**Tmem102 – Transmembrane protein 102 in Mus musculus**

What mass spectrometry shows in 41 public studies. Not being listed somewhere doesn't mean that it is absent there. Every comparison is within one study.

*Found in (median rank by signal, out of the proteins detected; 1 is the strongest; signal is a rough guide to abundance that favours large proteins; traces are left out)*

distal colon — no. 2300 of 6000 (1 study)
ileum — no. 2400 of 6100 (1 study)
proximal colon — no. 2400 of 5900 (1 study)
pancreatic islets — no. 2900 of 8500 (2 studies, 2000 to 3900)
kidney tubules — no. 3100 of 6100 (2 studies, 1700 to 4400)
kidney — no. 3300 of 6700 (7 studies, 1900 to 5800)
mIMCD3 cells — no. 3300 of 5500 (1 study)
intestine — no. 4100 of 8000 (1 study)
pancreas — no. 4500 of 7900 (1 study)
MIN6 cells — no. 4600 of 8300 (1 study)
mini-oocytes — no. 4100 of 6000 (1 study)
liver — no. 4600 of 7300 (14 studies, middle half 4000 to 5000)
colon epithelial cells — no. 4500 of 6800 (1 study)
Hepa 1-6 cells — no. 4900 of 7800 (1 study)
colon — no. 5400 of 9400 (2 studies, 5400 to 5500)
small intestine — no. 4700 of 6900 (1 study)

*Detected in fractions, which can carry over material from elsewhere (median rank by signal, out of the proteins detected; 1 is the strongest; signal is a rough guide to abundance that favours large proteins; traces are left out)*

kidney, nuclear extract — no. 1500 of 7200 (1 study)

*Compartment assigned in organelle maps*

cytoplasm (UniProt gives cell membrane) — liver

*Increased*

Foxn1 overexpression vs GFP control, both in normoxia [cultured mouse keratinocytes co-cultured with dermal fibroblasts]: 2.4x
4 weeks vs 1 week of age [kidney of C57BL/6J mice]: 1.8x (n=10)
ethanol vs untreated, in Bbs4 knockout cells [mouse kidney medullary (KM) cells]: quantified only in Bbs4 KO EtOH (n=3)

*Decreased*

wild-type C. rodentium-attached cells (6 dpi) vs uninfected [EpCAM+ colonic epithelial cells sorted from distal colon of C57BL/6 mice]: 1.8x (n=3)
CRM12 C. rodentium-attached cells (6 dpi) vs uninfected [EpCAM+ colonic epithelial cells sorted from distal colon of C57BL/6 mice]: 2x (n=3)

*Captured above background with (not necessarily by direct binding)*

BMAL1 pull-down vs IgG, nucleoplasmic fraction at ZT8 [pull-downs from nucleoplasmic fractions of livers of wild-type mice vs pull-downs from pooled nucleoplasmic and nucleolar fractions of livers of wild-type mice]: 25x (n=4)
BMAL1 pull-down vs IgG, nucleolar fraction at ZT8 [pull-downs from nucleolar fractions of livers of wild-type mice vs pull-downs from pooled nucleoplasmic and nucleolar fractions of livers of wild-type mice]: 13x (n=4)
BMAL1 pull-down vs IgG, nucleoplasmic fraction at ZT20 [pull-downs from nucleoplasmic fractions of livers of wild-type mice vs pull-downs from pooled nucleoplasmic and nucleolar fractions of livers of wild-type mice]: 19x (n=4)
BMAL1 pull-down vs IgG, nucleolar fraction at ZT20 [pull-downs from nucleolar fractions of livers of wild-type mice vs pull-downs from pooled nucleoplasmic and nucleolar fractions of livers of wild-type mice]: 14x (n=4)

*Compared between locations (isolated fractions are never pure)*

kidney vs liver, ZT4 [Mus musculus nuclear extract]: 2.6x higher (n=3)
kidney vs liver, ZT7 [Mus musculus nuclear extract]: 2.4x higher (n=3)
kidney vs liver, ZT10 [Mus musculus nuclear extract]: 2.3x higher (n=3)